## Arabidopsis thaliana MEB1 Membrane protein of ER body 1 [Q8W4P8]

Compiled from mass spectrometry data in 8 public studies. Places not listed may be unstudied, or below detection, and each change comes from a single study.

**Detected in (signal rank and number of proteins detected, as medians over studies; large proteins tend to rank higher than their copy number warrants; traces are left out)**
  seedling — no. 2700 of 5000 (3 studies, 1600 to 2800)
  root — no. 3400 of 5700 (2 studies, 2600 to 4100)

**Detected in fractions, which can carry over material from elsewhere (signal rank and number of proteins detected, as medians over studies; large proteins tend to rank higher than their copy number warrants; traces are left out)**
  root, plasma membrane — no. 1100 of 4800 (1 study)

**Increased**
  lincomycin vs untreated, in gun1-102 mutant, in 6-day-old Arabidopsis thaliana gun1-102 mutant seedlings: 3.3× (n=3)

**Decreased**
  24 h white light vs 0 h (etiolated), in whole seedlings of Arabidopsis thaliana Col-0 grown 3 days in the dark: 1.9× (n=3)
  nitrogen starvation vs control with nitrogen, in atg7 knockout, in Arabidopsis thaliana plants: 2.4× (n=4)